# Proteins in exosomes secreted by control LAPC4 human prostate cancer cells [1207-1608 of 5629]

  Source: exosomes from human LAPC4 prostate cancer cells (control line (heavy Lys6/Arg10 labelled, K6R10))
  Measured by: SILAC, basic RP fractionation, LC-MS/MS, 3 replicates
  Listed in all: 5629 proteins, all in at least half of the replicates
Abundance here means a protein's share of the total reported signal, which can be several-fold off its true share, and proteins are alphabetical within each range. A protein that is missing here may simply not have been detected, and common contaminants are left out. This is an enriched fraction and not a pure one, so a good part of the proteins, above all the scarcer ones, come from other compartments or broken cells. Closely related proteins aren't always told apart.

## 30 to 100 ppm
symbol	accession	usual_location
AAAS	Q9NRG9	nucleus and nuclear pore complex
ABCC4	O15439	basolateral cell membrane and apical cell membrane
ABCD3	P28288	peroxisome
ABI2	Q9NYB9	cytoplasm and nucleus
ABRACL	Q9P1F3	
ACAA2	P42765	mitochondrion
ACADM	P11310	mitochondrion
ACP1	P24666	cytoplasm
ACSF2	Q96CM8	mitochondrion
ACSF3	Q4G176	mitochondrion
ADAM9	Q13443	cell membrane and secreted
ADAMTS3	O15072	secreted and extracellular space
ADAR	P55265	cytoplasm and nucleus
ADCY9	O60503	cell membrane
ADD3	Q9UEY8	cytoplasm and cytoskeleton
AIDA	Q96BJ3	
AIMP2	Q13155	cytoplasm and cytosol
AIP	O00170	cytoplasm
AK3	Q9UIJ7	mitochondrion
AKR1A1	P14550	cytoplasm and cytosol
AKR7A2	O43488	mitochondrion and Golgi
ANKFY1	Q9P2R3	cytoplasm and endosome membrane
ANOS1	P23352	cell membrane and secreted
AP2S1	P53680	cell membrane and membrane
AP3M1	Q9Y2T2	Golgi and cytoplasmic vesicle membrane
APOO	Q9BUR5	mitochondrion and secreted
ARAP1	Q96P48	cytoplasm and Golgi
ARF4	P18085	Golgi and membrane
ARF5	P84085	Golgi and cytoplasm
ARHGAP35	Q9NRY4	cytoplasm and cytoskeleton
ARL15	Q9NXU5	
ARL2	P36404	mitochondrion and cytoplasm
ARPC1A	Q92747	cytoplasm and cytoskeleton
ASNS	P08243	
ASS1	P00966	cytoplasm and cytosol
ATP11C	Q8NB49	cell membrane and endoplasmic reticulum
ATP5ME	P56385	mitochondrion
ATP5MF	P56134	mitochondrion
ATP6AP1	Q15904	endoplasmic reticulum and cytoplasmic vesicle
ATP6V0A2	Q9Y487	cell membrane and endosome membrane
ATP7A	Q04656	Golgi and cell membrane
BCAT2	O15382	mitochondrion
BLMH	Q13867	cytoplasm and cytoplasmic granule
BLVRA	P53004	cytoplasm and cytosol
BLVRB	P30043	cytoplasm
BZW1	Q7L1Q6	
CADM1	Q9BY67	cell membrane and synapse
CAPN5	O15484	
CAPNS1	P04632	cytoplasm and cell membrane
CARMIL1	Q5VZK9	cytoplasm and cytoskeleton
CAV1	Q03135	Golgi and cell membrane
CCN2	P29279	secreted and extracellular space
CDC37	Q16543	cytoplasm
CDK4	P11802	cytoplasm and nucleus
CEMIP2	Q9UHN6	cell membrane
CHD4	Q14839	nucleus and cytoplasm
CHMP3	Q9Y3E7	cytoplasm and cytosol
CISD1	Q9NZ45	mitochondrion
CKMT1A	P12532	mitochondrion
CMPK1	P30085	nucleus and cytoplasm
CNBP	P62633	nucleus and cytoplasm
CNOT1	A5YKK6	cytoplasm and p-body
COL6A3	P12111	secreted and extracellular space
COPS3	Q9UNS2	cytoplasm and nucleus
COPS4	Q9BT78	cytoplasm and nucleus
COQ8A	Q8NI60	mitochondrion
CORO1B	Q9BR76	cytoplasm and cytoskeleton
COX5B	P10606	mitochondrion
COX7C	P15954	mitochondrion
CPNE2	Q96FN4	cytoplasm and nucleus
CPSF6	Q16630	nucleus and nucleoplasm
CRABP2	P29373	cytoplasm and endoplasmic reticulum
CRKL	P46109	
CSK	P41240	cytoplasm and cell membrane
CSNK2A2	P19784	nucleus and cytoplasm
CSTB	P04080	cytoplasm and nucleus
CTBP2	P56545	nucleus and synapse
CUL3	Q13618	nucleus and Golgi
CUL4B	Q13620	cytoplasm and nucleus
DBN1	Q16643	cytoplasm and cell projection
DBNL	Q9UJU6	cytoplasm and cytoskeleton
DCAF7	P61962	cytoplasm and nucleus
DCTN1	Q14203	cytoplasm and cytoskeleton
DDT/DDTL	P30046	cytoplasm
DEK	P35659	nucleus
DERA	Q9Y315	cytoplasm and cytoplasmic granule
DHCR7	Q9UBM7	endoplasmic reticulum
DHRS2	Q13268	mitochondrion and nucleus
DKC1	O60832	nucleus and nucleolus
DLG3	Q92796	
DNAAF5	Q86Y56	cytoplasm and dynein axonemal particle
DNAJA3	Q96EY1	mitochondrion and cytoplasm
DNAJB1	P25685	cytoplasm and nucleus
DNAJB11	Q9UBS4	endoplasmic reticulum
DNAJC13	O75165	early endosome and early endosome membrane
DNASE1L1	P49184	endoplasmic reticulum
DOCK7	Q96N67	cell projection and axon
DOCK9	Q9BZ29	endomembrane system
DPYSL2	Q16555	cytoplasm and cytosol
DSG2	Q14126	cell membrane and cell junction
DYNLL1	P63167	cytoplasm and cytoskeleton
ECH1	Q13011	mitochondrion and peroxisome
EDF1	O60869	cytoplasm and nucleus
EFR3A	Q14156	cell membrane and cytoplasm
EIF2S1	P05198	cytoplasm and stress granule
EIF3E	P60228	cytoplasm and nucleus
EIF4G2	P78344	
EIF4H	Q15056	cytoplasm and perinuclear region
EIF5	P55010	cytoplasm
ELAVL1	Q15717	cytoplasm and nucleus
ELOC	Q15369	nucleus
ENDOD1	O94919	secreted
ENO3	P13929	cytoplasm
EPB41L1	Q9H4G0	cytoplasm and cytoskeleton
ERGIC1	Q969X5	endoplasmic reticulum and Golgi
ERGIC3	Q9Y282	endoplasmic reticulum and Golgi
ERO1A	Q96HE7	endoplasmic reticulum and Golgi
ERP29	P30040	endoplasmic reticulum and melanosome
EXOC2	Q96KP1	midbody and midbody ring
EXOC4	Q96A65	midbody and midbody ring
FABP5	Q01469	cytoplasm and nucleus
FAF2	Q96CS3	cytoplasm and lipid droplet
FAHD1	Q6P587	mitochondrion and cytoplasm
FAHD2A	Q96GK7	mitochondrion
FAM171A1	Q5VUB5	cell membrane
FAM3C	Q92520	secreted and cytoplasmic vesicle
FARP2	O94887	
FARSB	Q9NSD9	cytoplasm
FBL	P22087	nucleus and nucleolus
FDPS	P14324	cytoplasm
FECH	P22830	mitochondrion
FKBP10	Q96AY3	endoplasmic reticulum
FUBP3	Q96I24	nucleus
FYN	P06241	cytoplasm and nucleus
G6PD	P11413	cytoplasm and cytosol
GALNT2	Q10471	Golgi and secreted
GEMIN4	P57678	cytoplasm and nucleus
GJA1	P17302	cell membrane and cell junction
GLG1	Q92896	Golgi and cytoplasm
GLOD4	Q9HC38	mitochondrion
GLS	O94925	mitochondrion and cytoplasm
GNG10	P50151	cell membrane
GNPDA1	P46926	cytoplasm
GOT1	P17174	cytoplasm
GPC1	P35052	cell membrane and endosome
GSR	P00390	mitochondrion and cytoplasm
GTPBP1	O00178	cytoplasm
H1-10	Q92522	nucleus and chromosome
HACD3	Q9P035	endoplasmic reticulum
HAGH	Q16775	mitochondrion and cytoplasm
HARS2	P49590	mitochondrion
HEBP1	Q9NRV9	cytoplasm
HEXA	P06865	lysosome
HGS	O14964	cytoplasm and early endosome membrane
HIBADH	P31937	mitochondrion
HINT2	Q9BX68	mitochondrion
HLA-C	P10321	cell membrane and endoplasmic reticulum
HMGCL	P35914	mitochondrion and peroxisome
HNRNPH3	P31942	nucleus
HNRNPUL2	Q1KMD3	nucleus
HP1BP3	Q5SSJ5	nucleus and chromosome
IDH1	O75874	cytoplasm and cytosol
IDH3G	P51553	mitochondrion
IPO4	Q8TEX9	cytoplasm and nucleus
IQGAP2	Q13576	
IQGAP3	Q86VI3	
ISOC2	Q96AB3	cytoplasm and nucleus
ITGA7	Q13683	membrane
ITPA	Q9BY32	cytoplasm
KARS1	Q15046	cytoplasm and cytosol
KATNAL2	Q8IYT4	cytoplasm and cytoskeleton
KCTD12	Q96CX2	presynaptic cell membrane and postsynaptic cell membrane
KIF11	P52732	cytoplasm and cytoskeleton
KIFBP	Q96EK5	cytoplasm and cytoskeleton
KLC2	Q9H0B6	cytoplasm and cytoskeleton
KPNA6	O60684	
KYAT3	Q6YP21	
LAMP1	P11279	lysosome and endosome membrane
LAMP2	P13473	lysosome and endosome membrane
LANCL1	O43813	cytoplasm and cell membrane
LARP1	Q6PKG0	cytoplasm and cytoplasmic granule
LBR	Q14739	nucleus and endoplasmic reticulum
LIN7A	O14910	cell membrane and basolateral cell membrane
LPCAT1	Q8NF37	endoplasmic reticulum and Golgi
LRRC47	Q8N1G4	
LRRC8A	Q8IWT6	cell membrane and lysosome
LTA4H	P09960	cytoplasm
MACROH2A2	Q9P0M6	nucleus and chromosome
MAGED2	Q9UNF1	
MAGT1	Q9H0U3	cell membrane and endoplasmic reticulum
MAPK3	P27361	cytoplasm and nucleus
MARK2	Q7KZI7	cell membrane and cytoplasm
MAT2A	P31153	
MBLAC2	Q68D91	endoplasmic reticulum and cell membrane
MBNL1	Q9NR56	nucleus and cytoplasm
MGME1	Q9BQP7	mitochondrion
MINK1	Q8N4C8	cytoplasm and postsynaptic density
MMAB	Q96EY8	mitochondrion
MPP2	Q14168	cytoplasm and cytoskeleton
MRPL1	Q9BYD6	mitochondrion
MRPL44	Q9H9J2	mitochondrion
MRPL47	Q9HD33	mitochondrion
MRPS17	Q9Y2R5	mitochondrion
MRPS2	Q9Y399	mitochondrion
MRPS22	P82650	mitochondrion
MRPS27	Q92552	cytoplasm and mitochondrion
MRPS31	Q92665	mitochondrion
MRPS9	P82933	mitochondrion
MTAP	Q13126	cytoplasm and nucleus
MTPN	P58546	cytoplasm and nucleus
MTX2	O75431	mitochondrion
MYH14	Q7Z406	
MYO5A	Q9Y4I1	
NACA	E9PAV3	cytoplasm and nucleus
NAMPT	P43490	nucleus and cytoplasm
NAPA	P54920	cell membrane
NAPG	Q99747	membrane and Golgi
NASP	P49321	cytoplasm and nucleus
NAXE	Q8NCW5	mitochondrion and secreted
NCAPG	Q9BPX3	nucleus and cytoplasm
NCR3LG1	Q68D85	cell membrane
NDUFA13	Q9P0J0	mitochondrion and nucleus
NDUFA4	O00483	mitochondrion
NDUFA8	P51970	mitochondrion
NDUFA9	Q16795	mitochondrion
NDUFAF2	Q8N183	mitochondrion
NDUFS2	O75306	mitochondrion
NIT2	Q9NQR4	cytoplasm
NLN	Q9BYT8	mitochondrion and cytoplasm
NME4	O00746	mitochondrion
NOC2L	Q9Y3T9	nucleus and nucleoplasm
NOP58	Q9Y2X3	nucleus and nucleolus
NOTCH1	P46531	cell membrane and late endosome membrane
NSDHL	Q15738	endoplasmic reticulum and lipid droplet
NUCB2	P80303	Golgi and membrane
NUDT19	A8MXV4	peroxisome
NUMB	P49757	cell membrane and endosome membrane
NUP205	Q92621	nucleus and nuclear pore complex
NUP93	Q8N1F7	nucleus and nuclear pore complex
OSBP	P22059	cytoplasm and cytosol
P4HA1	P13674	endoplasmic reticulum
PAFAH1B1	P43034	cytoplasm and cytoskeleton
PAK1	Q13153	cytoplasm and cell junction
PARVA	Q9NVD7	cell junction and focal adhesion
PDCD10	Q9BUL8	cytoplasm and Golgi
PDCD11	Q14690	nucleus and nucleolus
PDXK	O00764	cytoplasm and cytosol
PEA15	Q15121	cytoplasm
PELO	Q9BRX2	cytoplasm
PELP1	Q8IZL8	nucleus and nucleolus
PES1	O00541	nucleus and nucleolus
PFDN2	Q9UHV9	nucleus and cytoplasm
PFDN6	O15212	
PGM2	Q96G03	cytoplasm and cytosol
PGM3	O95394	
PGRMC2	O15173	membrane and nucleus
PICALM	Q13492	cell membrane and membrane
PIP4K2A	P48426	cell membrane and nucleus
PIP4K2C	Q8TBX8	endoplasmic reticulum and cytoplasm
PIP5K1A	Q99755	cell membrane and cytoplasm
PLCB1	Q9NQ66	nucleus and cytoplasm
PLCD3	Q8N3E9	membrane and cytoplasm
PLCG1	P19174	cell projection and lamellipodium
PLEKHB2	Q96CS7	recycling endosome membrane
PMVK	Q15126	cytoplasm and cytosol
POLR2B	P30876	nucleus
PPA2	Q9H2U2	mitochondrion
PPAT	Q06203	
PPFIBP1	Q86W92	cytoplasm and cell cortex
PPP2R5D	Q14738	cytoplasm and nucleus
PPP3CA	Q08209	cytoplasm and cell membrane
PPP6C	O00743	mitochondrion and cytoplasm
PRC1	O43663	nucleus and cytoplasm
PROCR	Q9UNN8	membrane
PRPF6	O94906	nucleus and nucleoplasm
PSMD4	P55036	
PSME1	Q06323	
PTPN1	P18031	endoplasmic reticulum
PURA	Q00577	nucleus
QSOX2	Q6ZRP7	membrane and secreted
RAC3	P60763	cytoplasm and endomembrane system
RAI14	Q9P0K7	cytoplasm and cytoskeleton
RALY	Q9UKM9	nucleus
RANGAP1	P46060	cytoplasm and nucleus
RASA2	Q15283	cytoplasm and perinuclear region
RBM39	Q14498	nucleus
RBM4	Q9BWF3	nucleus and nucleolus
RNF213	Q63HN8	cytoplasm and cytosol
RNPEP	Q9H4A4	secreted
RO60	P10155	cytoplasm
RPA1	P27694	nucleus and pml body
RPL23A	P62750	cytoplasm and nucleus
RPL29	P47914	cytoplasm
RPL31	P62899	cytoplasm
RPL37A	P61513	cytoplasm
RPLP1	P05386	
RPS28	P62857	cytoplasm and cytosol
RPS6KA3	P51812	nucleus and cytoplasm
RRAS	P10301	cell membrane
RRM2	P31350	cytoplasm and nucleus
RRP12	Q5JTH9	nucleus and nucleolus
RTRAF	Q9Y224	nucleus and cytoplasm
SACM1L	Q9NTJ5	endoplasmic reticulum and Golgi
SCAMP2	O15127	Golgi and recycling endosome membrane
SCRN1	Q12765	cytoplasm
SDC2	P34741	membrane
SEC16A	O15027	endoplasmic reticulum and Golgi
SEC22B	O75396	endoplasmic reticulum and Golgi
SEC23A	Q15436	cytoplasmic vesicle and copii-coated vesicle membrane
SEC31A	O94979	cytoplasm and cytoplasmic vesicle
SEPTIN7	Q16181	cytoplasm and chromosome
SEPTIN9	Q9UHD8	cytoplasm and cytoskeleton
SGTA	O43765	cytoplasm and nucleus
SH3BP4	Q9P0V3	membrane and clathrin-coated pit
SH3GL2	Q99962	cytoplasm and membrane
SH3GLB1	Q9Y371	cytoplasm and Golgi
SKIC3	Q6PGP7	cytoplasm and nucleus
SLC25A22	Q9H936	mitochondrion
SLC29A1	Q99808	basolateral cell membrane and apical cell membrane
SLC2A1	P11166	cell membrane and melanosome
SLC39A10	Q9ULF5	cell membrane and apical cell membrane
SLFN11	Q7Z7L1	nucleus and chromosome
SMAD5	Q99717	cytoplasm and nucleus
SMARCA4	P51532	nucleus
SMPDL3B	Q92485	secreted and cell membrane
SNRPN/SNRPB	P63162	nucleus
SNTB2	Q13425	membrane and cytoplasmic vesicle
SNX2	O60749	early endosome membrane and cell projection
SNX5	Q9Y5X3	endosome and early endosome
SON	P18583	nucleus
SPAG9	O60271	cytoplasm and perinuclear region
SPTBN1	Q01082	cytoplasm and cytoskeleton
SPTLC1	O15269	endoplasmic reticulum
SRPRB	Q9Y5M8	endoplasmic reticulum
SRRT	Q9BXP5	nucleus and nucleoplasm
STAMBP	O95630	nucleus and membrane
STAT1	P42224	cytoplasm and nucleus
STK10	O94804	cell membrane
STX12	Q86Y82	endosome membrane and Golgi
STX3	Q13277	apical cell membrane and nucleus
SUCLG1	P53597	mitochondrion
SULT1A1/SULT1A2	P50225	cytoplasm
SUN2	Q9UH99	nucleus and endosome membrane
SUPV3L1	Q8IYB8	nucleus and mitochondrion
SYNGR2	O43760	cytoplasmic vesicle membrane and cytoplasmic vesicle
TAOK3	Q9H2K8	cytoplasm and cell membrane
TARDBP	Q13148	nucleus and cytoplasm
TBC1D10B	Q4KMP7	cytoplasm and cell membrane
TBC1D24	Q9ULP9	cell membrane and cytoplasm
TBCE	Q15813	cytoplasm and cytoskeleton
TBL3	Q12788	nucleus and nucleolus
TBRG4	Q969Z0	mitochondrion
TECR	Q9NZ01	endoplasmic reticulum
TEX10	Q9NXF1	nucleus and nucleoplasm
THOC2	Q8NI27	nucleus and cytoplasm
THOC3	Q96J01	nucleus
TIMM13	Q9Y5L4	mitochondrion
TIMM50	Q3ZCQ8	mitochondrion and nucleus
TKT	P29401	
TM9SF4	Q92544	membrane and Golgi
TMED4	Q7Z7H5	endoplasmic reticulum
TMEM33	P57088	endoplasmic reticulum and melanosome
TMPO	P42166	nucleus and chromosome
TMX1	Q9H3N1	endoplasmic reticulum and mitochondrion
TNIK	Q9UKE5	nucleus and cytoplasm
TOLLIP	Q9H0E2	cytoplasm and endosome
TOM1L1	O75674	Golgi and endosome membrane
TOR1AIP1	Q5JTV8	nucleus
TP53	P04637	cytoplasm and nucleus
TPBG	Q13641	cell membrane
TPD52L2	O43399	
TPM3	P06753	cytoplasm and cytoskeleton
TPMT	P51580	cytoplasm
TPP2	P29144	cytoplasm and nucleus
TRIP10	Q15642	cytoplasm and cytoskeleton
TRIP6	Q15654	cytoplasm and cytoskeleton
TRMT10C	Q7L0Y3	mitochondrion
TSPAN14	Q8NG11	cell membrane
TSPAN4	O14817	cell membrane
TUBG1/TUBG2	P23258	cytoplasm and cytoskeleton
TUBGCP2	Q9BSJ2	cytoplasm and cytoskeleton
TYK2	P29597	
U2AF2	P26368	nucleus
UBA2	Q9UBT2	cytoplasm and nucleus
UBE2E1/UBE2E2/UBE2E3	P51965	nucleus
UBE2N	P61088	nucleus and cytoplasm
UGDH	O60701	
UGP2	Q16851	cytoplasm
UQCRB	P14927	mitochondrion
UQCRH	P07919	mitochondrion
UQCRQ	O14949	mitochondrion
USP7	Q93009	nucleus and cytoplasm
VAMP7	P51809	cytoplasmic vesicle and secretory vesicle membrane
VARS1	P26640	
WARS1	P23381	cytoplasm
WDR18	Q9BV38	nucleus and nucleolus
WNT5A	P41221	secreted and extracellular space
XPO5	Q9HAV4	nucleus and cytoplasm
XPOT	O43592	nucleus and cytoplasm
YARS2	Q9Y2Z4	mitochondrion
YTHDF3	Q7Z739	cytoplasm and cytosol
ZYX	Q15942	cytoplasm and cytoskeleton